## Uncharacterized protein (HSPA12A), Cavia porcellus

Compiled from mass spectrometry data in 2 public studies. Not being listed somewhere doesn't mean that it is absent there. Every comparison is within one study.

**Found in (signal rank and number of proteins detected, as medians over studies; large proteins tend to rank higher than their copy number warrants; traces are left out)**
  choroid  rank 230 of 6700 (1 study)
  sclera  rank 350 of 6100 (1 study)
  retina  rank 410 of 6600 (1 study)
  cochlea  rank 400 of 1300 (1 study)